ANU7 Embryo defective 2737 in Arabidopsis thaliana

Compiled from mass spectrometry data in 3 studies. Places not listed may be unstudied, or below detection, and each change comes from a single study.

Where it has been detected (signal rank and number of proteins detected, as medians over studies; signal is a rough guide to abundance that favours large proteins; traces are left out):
- seedling [no. 3800 of 6800 (1 study)]
- whole plant [no. 4800 of 10000 (1 study)]
- seed [no. 5100 of 7800 (1 study)]